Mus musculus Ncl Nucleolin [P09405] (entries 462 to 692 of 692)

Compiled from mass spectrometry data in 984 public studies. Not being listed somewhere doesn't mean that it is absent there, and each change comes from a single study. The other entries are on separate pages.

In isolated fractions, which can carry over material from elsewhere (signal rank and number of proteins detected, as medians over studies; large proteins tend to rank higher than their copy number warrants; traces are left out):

  cerebral cortex, cytosol  #270 of 8200 (1 study)
  lung, soluble fraction  #130 of 1900 (1 study)
  brain microvessels, microvascular fragments  #290 of 9100 (1 study)
  embryonic stem cells, cell surface  #98 of 1000 (1 study)
  3T3-J2 fibroblasts, culture medium  #100 of 1100 (1 study)
  liver, nuclear extract  #250 of 6500 (1 study)
  kidney, ribosomes  #56 of 310 (1 study)
  lung, insoluble fraction  #140 of 2000 (1 study)
  T-cell blasts, exosomes  #180 of 3100 (1 study)
  C2C12 myotubes, culture medium  #120 of 1200 (1 study)
  liver, extracellular matrix  #190 of 2800 (1 study)
  B16-F10 cells, protein aggregates  #130 of 1400 (1 study)
  primary neurons, culture medium  #78 of 470 (1 study)
  dermal microvascular endothelial cells, extracellular vesicles  #220 of 3300 (1 study)
  primary hepatocytes, culture medium  #210 of 2900 (1 study)
  bone marrow-derived macrophages, extracellular vesicles  #110 of 830 (1 study)
  splenic dendritic cells, intracellular compartment  #150 of 1500 (1 study)
  embryonic fibroblasts, cytoplasm  #180 of 2000 (1 study)
  cortical neurons, membranes  #180 of 1900 (1 study)
  hippocampus, cytosol  #370 of 7800 (1 study)
  retina photoreceptor segments, photoreceptor segments  #230 of 3000 (1 study)
  induced regulatory T cells, cell surface  #200 of 2400 (1 study)
  cytotoxic T cells, extracellular vesicles  #140 of 1100 (2 studies, 67 to 210)
  iKras PDAC cells, OOPS organic phase  #220 of 2600 (1 study)
  frontal cortex, synaptosomes  #240 of 3000 (1 study)
  cerebral cortex, synaptic fraction  #180 of 1700 (1 study)
  brown adipose tissue, mitochondria  #300 of 4300 (1 study)
  gonadal white adipocytes, culture medium  #400 of 6900 (1 study)
  dental epithelium, cytoplasm  #140 of 790 (1 study)
  bone marrow neutrophils, neutrophil extracellular traps  #350 of 4600 (1 study)
  RAW264.7 cells, exosomes  #150 of 790 (1 study)
  GT1-7 cells, mitochondria  #310 of 3400 (1 study)
  GT1-7 cells, light organelle pellet  #320 of 3500 (1 study)
  bone marrow neutrophils, neutrophil extracellular traps (Mus musculus with SFTS virus)  #350 of 4200 (1 study)
  kidney, nuclear extract  #460 of 7200 (1 study)
  4T1 cells, extracellular vesicles  #180 of 1100 (1 study)
  liver, cytoplasm  #450 of 6600 (1 study)
  intestinal organoids, mitochondria  #290 of 2700 (1 study)
  brain endothelial cells, extracellular vesicles  #400 of 4900 (1 study)
  triceps brachii muscle, myofibrillar fraction  #130 of 460 (1 study)
  primary myoblasts, cytoplasm  #390 of 3800 (1 study)
  retina, membranes  #420 of 4200 (1 study)
  brown adipocytes, mitochondria  #370 of 3200 (1 study)
  gastrocnemius muscle, soluble fraction  #440 of 4300 (1 study)
  dermal fibroblasts, culture medium  #240 of 1200 (2 studies, 73 to 400)
  reprogrammed hepatocytes, culture medium  #290 of 1700 (1 study)
  cerebral cortex, synaptoneurosomes  #650 of 8600 (1 study)
  cortical neuron soma, soma  #550 of 5800 (1 study)
  hippocampus, soluble fraction  #280 of 1500 (1 study)
  blood plasma, extracellular vesicles  #310 of 1700 (2 studies, 180 to 440)
  pancreas, extracellular matrix-enriched fraction  #270 of 1200 (1 study)
  kidney, extracted fraction  #390 of 2300 (1 study)
  dental epithelium, nucleus  #380 of 2000 (1 study)
  lung, nuclear extract  #740 of 7400 (1 study)
  brain, synaptic vesicles  #490 of 3100 (1 study)
  fibroblasts, culture medium  #390 of 1900 (2 studies, 100 to 680)
  T-cell blasts, T-cell immunological synaptosomes  #520 of 3300 (1 study)
  heart, membranes  #670 of 4900 (1 study)
  Engelbreth-Holm-Swarm sarcoma, extracellular matrix  #420 of 1600 (1 study)
  skeletal muscle, soluble fraction  #580 of 3100 (1 study)
  bone marrow-derived macrophages, phagosomes  #530 of 2100 (1 study)
  heart, decellularized extracellular matrix  #640 of 2600 (1 study)
  inferior colliculus, synaptosome-enriched P2 fraction  #910 of 4700 (1 study)
  tail tendon, soluble fraction  #680 of 2600 (1 study)
  hippocampus, synaptosomes  #1100 of 6400 (2 studies, 360 to 1800)
  liver, mitochondria  #640 of 2200 (1 study)
  brain, synaptoneurosomes  #970 of 4300 (1 study)
  cerebral cortex, synaptosomes  #1200 of 6400 (2 studies, 380 to 2000)
  striatum, synaptosomes  #1400 of 7800 (1 study)
  liver, membranes  #960 of 3500 (1 study)

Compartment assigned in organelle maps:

  nucleus  liver

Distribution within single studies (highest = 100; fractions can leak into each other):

  blastocyst 100, morula 38, 4-cell embryo 12, 8-cell embryo 12, down to germinal vesicle oocytes 5
  spleen 100, cerebellum 54, telencephalon 42, liver 42, down to heart 33
  intestinal crypt (Paneth cell-enriched) 100, intestinal smooth muscle 47, intestinal villus 28
  thymus 100, spleen 52, lung 7, kidney 3
  blastocyst 100, morula 56, 8-cell embryo 34, 4-cell embryo 26, down to late 1-cell embryo 17
  microglia 100, BV-2 cells 90, cultured microglia 40
  bone marrow 100, liver 95, small intestine 83, spleen 77, down to lung 29
  paw skin 100, dorsal root ganglion 48, dorsal spinal cord 39, sciatic nerve 24
  cerebellum 100, olfactory bulb 69, septum 58, frontal cortex 54, down to hippocampus 46
  fractions of 4T1 cells: small extracellular vesicles 100, large extracellular vesicles 88, blebbisomes 74, 2800 g pellet 59, down to motile vesicles 11

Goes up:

  conditioned medium of lethally irradiated mouse 3T3-J2 fibroblast feeder cells | low-quality vs standard-quality feeder layer, medium at 6 h | 1.8x (n=3)
  primary B cells from mouse lymph nodes, activated in culture | LPS + IL-4 stimulation vs naive | 2.3x (n=3)
  primary B cells from mouse lymph nodes | activated vs naive | 3x (n=3)
  CD19+ B cells sorted from lymph nodes of adult C57BL/6 mice | LPS and IL-4 (24 h) vs naive | 2x (n=3)
  B cells purified from lymph nodes of adult C57BL/6 mice | anti-CD40 (40 h) vs naive | 1.6x (n=3)
  B cells purified from lymph nodes of adult C57BL/6 mice | anti-CD40 + IL-4 (40 h) vs naive | 1.6x (n=3)
  B cells purified from lymph nodes of adult C57BL/6 mice | anti-IgM (40 h) vs naive | 2.4x (n=3)
  B cells purified from lymph nodes of adult C57BL/6 mice | anti-IgM + anti-CD40 (40 h) vs naive | 2.6x (n=3); this study has 2 more such comparisons
  blastocysts from C57BL/6J female x PWK/PhJ male mice, cultured in vitro from 8-cell embryos vs full-grown oocytes of C57BL/6J female mice | blastocyst vs full-grown oocyte | 7.7x (n=2)
  blood plasma of haptoglobin-knockout mice | 5 days after Trypanosoma brucei brucei infection vs before infection, in haptoglobin-knockout mice | 2.1x (n=4)
  cerebellar synaptosomes of postnatal day 14 mice | Cstb knockout vs wild type | 3.1x (n=5)
  cochleae of male BALB/c mice vs cochleae of adult male BALB/c mice | neonatal vs normal-hearing adult | 2.8x (n=3)
  isolated colonic epithelial cells of mice | Citrobacter rodentium infection (14 days) vs uninfected, in Dhps floxed mice | 1.6x (n=4)
  mouse embryonic fibroblasts and early iPSC colonies during reprogramming with Yamanaka factors | day 3 vs day 0 of reprogramming, wild-type | 2x (n=3)
  ribosome-associated proteins enriched by RAPIDASH from mouse E14 embryonic stem cells vs ribosome-containing sucrose cushion pellet from mouse E14 embryonic stem cells | RAPIDASH eluate vs sucrose cushion pellet | 2x (n=3)
  hearts of 26-day-old Bud23 fl/fl mice | Bud23 knockout (Mck-Cre) vs Cre-negative littermate control | 1.6x (n=3)
  heart tissue of mice | heterozygous Chchd10 mutant knock-in vs wild type | 1.8x (n=4)
  heart of young mice | cardiac-specific Cox10 knockout vs wild type | 1.4x (n=5)
  hearts of mice | AAV wild-type Rbm20 vs PBS, in wild-type mice | 1.4x (n=4)
  heart of mice fed regular chow or nicotinamide riboside chow | Taz knockout vs wild type, both on regular chow | 2.2x (n=6)
  RNA-crosslinked protein interface fraction (OOPS) of mouse iKras pancreatic ductal adenocarcinoma cells | Kras G12D induction (doxycycline 24 h) vs uninduced | 1.5x (n=6)
  intestinal epithelial cells isolated from the colon of mice | wild-type Citrobacter rodentium infection vs uninfected | 1.6x (n=2)
  kidney of adult mice | unilateral ureteral obstruction vs sham operation | 2x (n=5)
  mitochondria isolated from liver of adult C3H/HeJ mice | DEN-induced tumor vs nontumor tissue of DEN-treated mice | 1.7x (n=9)
  liver of C57BL/6N-background mice | Apc/Smad4 intestinal cancer cachexia vs wild-type littermates, females | 1.5x (n=2)
  liver of BALB/c nude mice | SEKI melanoma xenograft cachexia vs tumour-free controls, females | 1.4x (n=2)
  liver of LAP-tTA/tetO-MYC mice | MYC-driven hepatocellular carcinoma (MYC on) vs normal liver (MYC off) | 21x (n=9)
  liver of adult C57BL/6 mice | NRF1 knockout vs control | 4.9x (n=12)
  liver of mice | liver-specific Lonp1 knockout vs wild type | 3.2x (n=3)
  cultured primary mouse mast cells | IL-4 and IL-33 vs untreated | 2x (n=4)
  cultured primary mouse mast cells | IgE, IL-4 and IL-33 vs untreated | 1.5x (n=4)
  mouse MBEC4 brain microvascular endothelial cells | low arginine vs normal arginine medium, both with DMSO | 1.6x (n=3)
  mouse MBEC4 brain microvascular endothelial cells | low arginine vs normal arginine medium, both with GCN2iB | 1.6x (n=3)
  matrix vesicles isolated from extracellular matrix of MC3T3-E1 mouse osteoblast cultures | day 21 vs day 7 of osteogenic differentiation | 1.5x (n=3)
  oocyte-like cells (mini-oocytes) induced in culture from mouse embryonic stem cells vs fully grown oocytes collected from ovaries of mice | 4F mini-oocytes (day 21) vs in vivo fully grown oocytes | 1.9x (n=3)
  oocyte-like cells (mini-oocytes) induced in culture from mouse embryonic stem cells vs fully grown oocytes collected from ovaries of mice | 8F mini-oocytes (day 21) vs in vivo fully grown oocytes | 1.9x (n=3)
  mouse oocytes and pre-implantation embryos, zona pellucida removed | morula vs 8-cell embryo | 3.1x (n=2)
  mouse oocytes and preimplantation embryos | morula vs 8-cell embryo | 1.5x (n=3)
  naive CD4+ T cells purified from spleens of mice | 24 h activation with anti-CD3/CD28 vs resting, young mice | 2.1x (n=3)
  mouse NIH-3T3 fibroblasts | valinomycin vs vehicle | 1.7x (n=3)
  sorted blood reticulocytes of mice | Ube2h conditional knockout (Vav1-Cre) vs wild type | 2.4x (n=3)
  sorted blood reticulocytes of mice | Maea conditional knockout (Vav1-Cre) vs wild type | 3.3x (n=2)
  right ventricle of mice | Pkp2 conditional knockout vs control | 1.4x (n=5)
  splenic dendritic cells of mice | Marchf1 knockout vs wild type | 4.2x (n=2)
  tears of adult female mice | corneal abrasion (18 h) vs basal, in Pax6+/+ mice | 1.7x (n=5)
  tibialis anterior muscle of adult C57BL/6 mice electroporated with plasmid | MuRF1 overexpression vs empty vector control | 1.6x (n=4)

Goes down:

  secreted proteins in concentrated culture supernatant of mouse 9091 pancreatic cancer cells | trametinib plus nintedanib (3 days) vs untreated | 1.7x (n=3)
  small-protein-enriched blood plasma of male C57BL/6J mice | cold (5 °C) vs thermoneutral (30 °C), 3 weeks | 2x (n=8)
  brain of C57BL/6J mice | 4 weeks vs 1 week of age | 1.8x (n=9)
  C2C12 mouse myoblast cultures | myotubes (72-96 h of differentiation) vs myoblasts (0-24 h of differentiation) | 1.7x (n=2)
  EpCAM+ colonic epithelial cells sorted from distal colon of C57BL/6 mice | C. rodentium-attached vs non-attached cells, wild-type infection at 6 dpi | 1.6x (n=3)
  EpCAM+ colonic epithelial cells sorted from distal colon of C57BL/6 mice | C. rodentium-attached vs non-attached cells, CRM12 infection at 6 dpi | 1.7x (n=3)
  cultured dorsal root ganglion explants of adult wild-type mice | oxaliplatin (50 uM, 48 h) vs vehicle | 1.5x (n=4)
  chromatin purified by SPACE from 46C mouse embryonic stem cells | 2i + LIF medium vs serum + LIF medium | 1.7x (n=2)
  acid-extracted histone fraction of Hdac1/2-deleted mouse embryonic stem cells expressing HDAC1-FKBP12(F36V) | dTAG degrader (6 h) vs control | 1.6x (n=4)
  neutrophils differentiated from mouse Hoxb8 cells for 4 days vs mouse Hoxb8 cell-derived progenitors, before differentiation | day 4 neutrophils vs day 0 progenitors, control cells | 3.1x (n=3)
  mini-gut organoids grown from mouse Lgr5+ intestinal stem cells in Matrigel | differentiated enterocyte-like state (Wnt inhibition with IWP-2) vs crypt-like state (Wnt stimulation with CHIR99021) | 2.1x (n=3)
  mini-gut organoids grown in Matrigel from mouse Lgr5+ intestinal stem cells | differentiated (Wnt inhibition, IWP-2) vs crypt-like (Wnt stimulation, CHIR99021) | 2.1x (n=3)
  kidney of C57BL/6J mice | 4 weeks vs 1 week of age | 2x (n=10)
  mouse kidney medullary (KM) cells | ethanol vs untreated, in wild-type cells | 1.6x (n=3)
  whole lenses of postnatal day 1 C57BL/6J mice vs whole lenses of embryonic day 15.5 C57BL/6J mice | postnatal day 1 vs embryonic day 15.5, wild type | 1.5x (n=3)
  whole lenses of postnatal day 30 C57BL/6J mice vs whole lenses of postnatal day 1 C57BL/6J mice | postnatal day 30 vs postnatal day 1, wild type | 2.2x (n=3)
  quiescent primary lung fibroblasts from mice, grown to confluence in culture | 450 mOsm/l medium vs 350 mOsm/l control, both at 37 °C | 1.4x (n=2)
  quiescent primary lung fibroblasts from mice, grown to confluence in culture | 32 °C vs 37 °C, both in 350 mOsm/l medium | 1.3x (n=2)
  mouse MH22a hepatoma cells | tirapazamine-resistant subline (kept in 5 µM tirapazamine) vs parental line | 1.3x (n=3)
  polysome fraction from neocortex of CD-1 mice | E17 vs E15.5 | 1.6x (n=3)
  oocytes isolated from mouse ovaries | postnatal day 5 vs day 2 | 1.7x (n=6)
  oocytes isolated from mouse ovaries | postnatal day 15 vs day 10 | 1.7x (n=6)
  spleen of C57BL/6J mice | 4 weeks vs 1 week of age | 1.5x (n=10)

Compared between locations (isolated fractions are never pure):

  extracellular vesicles from mouse 4T1 breast cancer cells | MoVes vs small EVs | 7.8x lower (n=3)
  extracellular vesicles from mouse 4T1 breast cancer cells | MoVes vs large EVs | 8.6x lower (n=3)
  Mus musculus | isolated brain endothelial cells vs full brain tissue | 3.1x higher (n=4)
  Mus musculus synaptic membranes | cerebellum vs hippocampus, males | 3.1x higher (n=4)
  Mus musculus | cerebellum vs frontal cortex | 1.8x higher (n=8)
  Mus musculus | secretory progenitors and deep crypt secretory cells vs stem cells | 1.6x lower (n=3)
  Mus musculus | dentate gyrus granule cells vs CA pyramidal cells | 2x higher (n=2)
  laser-capture microdissected regions of mouse small intestine | crypt region (Paneth cell-enriched) vs villi | 3x higher (n=3)
  laser-capture microdissected regions of mouse small intestine | crypt region (Paneth cell-enriched) vs smooth muscle | 2.1x higher (n=3)
  Mus musculus | kidney vs brain | 1.3x higher (n=2)
  Mus musculus nuclear extract | kidney vs liver, ZT4 | 2x lower (n=3)
  Mus musculus nuclear extract | kidney vs liver, ZT10 | 2.2x lower (n=3)
  Mus musculus | liver vs brain | 1.6x higher (n=2)
  Mus musculus | lung vs kidney | 1.8x higher (n=3)
  Mus musculus membranes | lung vs liver | 16x higher (n=3)
  Mus musculus nuclear extract | lung vs liver, ZT7 | 2.3x lower (n=3)
  mouse neural stem cells | nucleus vs whole cell input | 1.8x higher (n=4)
  Mus musculus | sorted mast cells vs total peritoneal exudate cells | 2.3x lower (n=6)
  Mus musculus | pDC vs cDC1 | 1.6x lower (n=4)
  Mus musculus | outer nuclear layer vs photoreceptor segments, in control mice | 9.6x higher (n=6)
  Mus musculus T-cell blasts | TIS vs parental cell lysate | 16x lower (n=3)
  Mus musculus T-cell blasts | exosomes vs parental cell lysate | 2.7x lower (n=3)
  Mus musculus T-cell blasts | TIS vs parental cell lysate | 4.5x lower (n=3)
  Mus musculus T-cell blasts | exosomes vs parental cell lysate | 4.8x lower (n=3)
  Mus musculus | thymus vs spleen | 1.6x higher (n=3)

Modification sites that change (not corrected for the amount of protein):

  S145 phosphorylation (P09405): brain (anterior left hemisphere) of mice | P301S (PS19) tauopathy model vs wild type | 1.8x lower (n=4)
  S28 phosphorylation (P09405): mouse NIH3T3 cell clones stably expressing human Erk1 | BVD-523 vs no inhibitor, Erk1 R84S, day 3 | 6.8x higher (n=3)
  S40 phosphorylation (P09405): mouse NIH3T3 cell clones stably expressing human Erk1 | day 3 vs day 1 after plating, Erk1 R84H | 34x higher (n=3)
  S40 phosphorylation (P09405): mouse NIH3T3 cell clones stably expressing human Erk1 | BVD-523 vs no inhibitor, Erk1 R84S, day 3 | 8.5x higher (n=3)
  S403 phosphorylation (P09405): mouse 3T3-L1 adipocytes differentiated in culture | dexamethasone vs untreated, both insulin-stimulated | 1.6x higher (n=4)
  S403 phosphorylation (P09405): mouse 3T3-L1 adipocytes differentiated in culture | TNF vs untreated, both insulin-stimulated | 2x higher (n=4)
  S403 phosphorylation (P09405): mouse 3T3-L1 adipocytes differentiated in culture | TNF vs untreated, both unstimulated | 2x higher (n=4)
  S403 phosphorylation (P09405): brain (anterior left hemisphere) of mice | P301S (PS19) tauopathy model vs wild type | 1.6x lower (n=4)
  S403 phosphorylation (P09405): ULK1/ULK2 double knockout mouse embryonic fibroblasts | HBSS starvation (1 h) vs fed DMEM, in ULK1-re-expressing cells | 2.6x higher (n=5)
  S403 phosphorylation (P09405): cultured hippocampal neurons from mouse embryos (DIV21) | high KCl (56 mM, 5 min) vs low KCl (5.6 mM, 5 min) | 2.4x higher (n=4)
  S403 phosphorylation (P09405): quiescent primary lung fibroblasts from mice, grown to confluence in culture | 450 mOsm/l medium vs 350 mOsm/l control, both at 37 °C | 2.2x lower (n=2)
  S403 phosphorylation (P09405): quiescent primary lung fibroblasts from mice, grown to confluence in culture | 32 °C vs 37 °C, both in 350 mOsm/l medium | 1.9x lower (n=2)
  S41 phosphorylation (P09405): mouse NIH3T3 cell clones stably expressing human Erk1 | day 3 vs day 1 after plating, Erk1 R84H | 29x higher (n=3)
  S41 phosphorylation (P09405): mouse NIH3T3 cell clones stably expressing human Erk1 | BVD-523 vs no inhibitor, Erk1 R84S, day 3 | 6.6x higher (n=3)
  S425 phosphorylation (P09405): mouse Ba/F3 pro-B cells expressing JAK2 V617F | Ybx1 shRNA knockdown vs non-targeting shRNA | 2.1x lower (n=4)
  S460 phosphorylation (P09405): mouse Ba/F3 pro-B cells expressing JAK2 | JAK2 V617F vs wild-type JAK2, both untreated | 1.6x higher (n=4)
  S483 phosphorylation (P09405): hippocampus of adult male C57BL/6N mice | pilocarpine-induced status epilepticus vs mock treatment, both 4 h after, diazepam given to both | 2.1x higher (n=4)
  S492 phosphorylation (P09405): mouse embryonic stem cells grown in SILAC medium | etoposide (0.5 µM, 4 h) vs untreated | 2.6x lower (n=2)
  S561 phosphorylation (P09405): mouse Ba/F3 pro-B cells expressing JAK2 | JAK2 V617F vs wild-type JAK2, both untreated | 1.5x higher (n=4)
  S561 phosphorylation (P09405): cultured hippocampal neurons from mouse embryos (DIV21) | high KCl (56 mM, 5 min) vs low KCl (5.6 mM, 5 min) | 1.8x higher (n=4)
  S561 phosphorylation (P09405): hippocampus of adult male C57BL/6N mice | pilocarpine-induced status epilepticus vs mock treatment, both 4 h after, diazepam given to both | 2x higher (n=4)
  S563 phosphorylation (P09405): mouse Ba/F3 pro-B cells expressing JAK2 | EPO vs untreated, wild-type JAK2 | 1.6x higher (n=4)
  S563 phosphorylation (P09405): mouse Ba/F3 pro-B cells expressing JAK2 | ruxolitinib and EPO vs EPO alone, wild-type JAK2 | 2x lower (n=4)
  S577 phosphorylation (P09405): mouse Ba/F3 pro-B cells expressing JAK2 | ruxolitinib and EPO vs EPO alone, wild-type JAK2 | 1.9x lower (n=4)
  S577 phosphorylation (P09405): mouse Ba/F3 cells expressing FLT3-ITD with the insertion in the juxtamembrane domain | quizartinib (24 h) vs untreated | 4.4x higher (n=4)
  S577 phosphorylation (P09405): cultured hippocampal neurons from mouse embryos (DIV21) | high KCl (56 mM, 5 min) vs low KCl (5.6 mM, 5 min) | 3.1x higher (n=4)
  S577 phosphorylation (P09405): striatum of mice | low dose SKF vs vehicle | 4.2x lower (n=4)
  S605 phosphorylation (P09405): mouse Ba/F3 pro-B cells expressing JAK2 | ruxolitinib and EPO vs EPO alone, wild-type JAK2 | 1.9x lower (n=4)
  S616 phosphorylation (P09405): mouse 3T3-L1 adipocytes differentiated in culture | TNF vs untreated, both insulin-stimulated | 1.9x higher (n=4)
  S616 phosphorylation (P09405): mouse 3T3-L1 adipocytes differentiated in culture | TNF vs untreated, both unstimulated | 1.7x higher (n=4)
  S616 phosphorylation (P09405): mouse Ba/F3 cells expressing FLT3-ITD with the insertion in the juxtamembrane domain | quizartinib (24 h) vs untreated | 2.4x higher (n=4)
  S616 phosphorylation (P09405): mouse embryonic stem cells grown in SILAC medium | etoposide (0.5 µM, 4 h) vs untreated | 2.3x higher (n=2)
  S616 phosphorylation (P09405): quiescent primary lung fibroblasts from mice, grown to confluence in culture | 450 mOsm/l medium vs 350 mOsm/l control, both at 37 °C | 1.9x lower (n=2)
  S616 phosphorylation (P09405): quiescent primary lung fibroblasts from mice, grown to confluence in culture | 32 °C vs 37 °C, both in 350 mOsm/l medium | 2.6x lower (n=2)
  S616 phosphorylation (P09405): BRCA1-deficient KB1P mammary tumours of mice | 15 Gy irradiation vs no irradiation, PARPi-naive tumours | 4.2x higher (n=12)
  S616 phosphorylation (P09405): BRCA1-deficient KB1P mammary tumours of mice | 15 Gy irradiation vs no irradiation, PARPi-resistant tumours | 3.8x higher (n=12)
  S616 phosphorylation (P09405): mouse NIH3T3 cell clones stably expressing human Erk1 | day 3 vs day 1 after plating, Erk1 R84H | 2x higher (n=3)
  S67 phosphorylation (P09405): mouse embryonic fibroblast lysate immobilized on beads, on-bead in vitro kinase assay | wild-type ULK1 vs kinase-dead ULK1 | 14x higher (n=3)
  T121 phosphorylation (P09405): ULK1/ULK2 double knockout mouse embryonic fibroblasts | HBSS starvation (1 h) vs fed DMEM, in ULK1-re-expressing cells | 2.4x lower (n=5)
  T121 phosphorylation (P09405): mouse NIH3T3 cell clones stably expressing human Erk1 | day 3 vs day 1 after plating, wild-type Erk1 | 6.5x lower (n=3)
  T121 phosphorylation (P09405): mouse NIH3T3 cell clones stably expressing human Erk1 | day 3 vs day 1 after plating, Erk1 R84H | 15x lower (n=3)
  T121 phosphorylation (P09405): mouse NIH3T3 cell clones stably expressing human Erk1 | day 3 vs day 1 after plating, Erk1 R84S | 4.1x lower (n=3)
  T121 phosphorylation (P09405): mouse NIH3T3 cell clones stably expressing human Erk1 | BVD-523 vs no inhibitor, Erk1 R84S, day 3 | 4.4x lower (n=3)
  T307 phosphorylation (P09405): Erk1-knockout, Erk2-null mouse embryonic stem cells expressing analogue-sensitive Erk2 Q103A and inducible cRAF-ErT2 | 4OHT induction of cRAF-ErT2 (2 h) vs non-induced, both with DMSO | 4x higher (n=3)
  T307 phosphorylation (P09405): Erk1-knockout, Erk2-null mouse embryonic stem cells expressing analogue-sensitive Erk2 Q103A and inducible cRAF-ErT2 | 1-NM-PP1 vs DMSO pretreatment, both with 4OHT induction | 3.2x lower (n=3)
  T580 phosphorylation (P09405): cultured hippocampal neurons from mouse embryos (DIV21) | high KCl (56 mM, 5 min) vs low KCl (5.6 mM, 5 min) | 2.1x higher (n=4)
  T59 phosphorylation (P09405): mouse Ba/F3 pro-B cells expressing JAK2 | JAK2 V617F vs wild-type JAK2, both untreated | quantified only in WT untreated (n=4)
  T76 phosphorylation (P09405): mouse Ba/F3 pro-B cells expressing JAK2 | ruxolitinib and EPO vs EPO alone, wild-type JAK2 | 1.5x lower (n=4)
  T76 phosphorylation (P09405): mouse NIH3T3 cell clones stably expressing human Erk1 | day 3 vs day 1 after plating, wild-type Erk1 | 7.8x lower (n=3)
  T76 phosphorylation (P09405): mouse NIH3T3 cell clones stably expressing human Erk1 | day 3 vs day 1 after plating, Erk1 R84S | 6.1x lower (n=3)
  T84 phosphorylation (P09405): mouse 3T3-L1 adipocytes differentiated in culture | antimycin A vs untreated, both insulin-stimulated | 1.8x higher (n=4)
  T84 phosphorylation (P09405): mouse 3T3-L1 adipocytes differentiated in culture | dexamethasone vs untreated, both unstimulated | 1.6x higher (n=4)
  T84 phosphorylation (P09405): mouse 3T3-L1 adipocytes differentiated in culture | antimycin A vs untreated, both unstimulated | 2x higher (n=4)
  T99 phosphorylation (P09405): mouse embryonic stem cells grown in SILAC medium | etoposide (0.5 µM, 4 h) vs untreated | 9.4x lower (n=2)
  T99 phosphorylation (P09405): mouse NIH3T3 cell clones stably expressing human Erk1 | day 3 vs day 1 after plating, Erk1 R84H | 6.4x lower (n=3)
  T99 phosphorylation (P09405): mouse NIH3T3 cell clones stably expressing human Erk1 | BVD-523 vs no inhibitor, Erk1 R84S, day 3 | 3.2x lower (n=3)